**PA2462 – Filamentous haemagglutinin FhaB/tRNA nuclease CdiA-like TPS domain-containing protein, Pseudomonas aeruginosa [Q9I120]**

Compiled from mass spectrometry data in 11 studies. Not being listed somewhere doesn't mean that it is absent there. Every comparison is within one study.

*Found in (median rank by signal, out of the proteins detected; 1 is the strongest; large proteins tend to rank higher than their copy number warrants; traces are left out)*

cultured cells — no. 1000 of 3300 (7 studies, 130 to 1500)
cultured cells (Pseudomonas aeruginosa with Pseudomonas phage phiKZ) — no. 1200 of 3000 (2 studies, 510 to 1800)
intracellular in epithelial cells (Pseudomonas aeruginosa with Homo sapiens) — no. 2500 of 4200 (1 study)

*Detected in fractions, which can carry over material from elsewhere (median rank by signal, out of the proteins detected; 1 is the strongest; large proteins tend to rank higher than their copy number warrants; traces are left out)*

cultured cells, extracellular vesicles — no. 32 of 1200 (1 study)
cultured cells, membranes — no. 70 of 430 (1 study)
cultured cells, cell surface — no. 210 of 930 (1 study)

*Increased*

Pseudomonas aeruginosa clinical isolate LESB58 grown in cation-adjusted Mueller-Hinton broth | carbenicillin (4 h) vs untreated 4 h control | 4.7x (n=4)
Pseudomonas aeruginosa clinical isolate LESlike1 grown in cation-adjusted Mueller-Hinton broth | carbenicillin (4 h) vs untreated 4 h control | 2.7x (n=4)

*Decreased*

extracellular proteins from Pseudomonas aeruginosa PA14 cultures in minimal medium | analog C01 vs 3O-C12-HSL | 2x (n=6)